== Caenorhabditis elegans Uncharacterized protein (CELE_F59A2.2) ==

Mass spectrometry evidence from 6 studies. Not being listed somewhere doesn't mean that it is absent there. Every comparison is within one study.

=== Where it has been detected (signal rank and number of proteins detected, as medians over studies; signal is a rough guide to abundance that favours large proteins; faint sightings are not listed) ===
• young adult; #1800 of 5400 (1 study)
• whole organism; #2000 of 4100 (2 studies, 1300 to 2600)
• larva; #1800 of 3300 (1 study)

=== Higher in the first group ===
• day 5 vs day 1 of adulthood, wild type [whole adult C. elegans worms]: 1.8x (n=4)
• daf-2(e1370) vs wild type, both at day 15 of adulthood [whole adult C. elegans worms]: 1.8x (n=4)
• adult day 12 vs adult day 2, both control RNAi [whole adult Caenorhabditis elegans worms fed E. coli HT115]: 1.7x (n=5)

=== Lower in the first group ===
• tif-1A RNAi vs control RNAi at adult day 12 [whole adult Caenorhabditis elegans worms fed E. coli HT115]: 1.8x (n=5)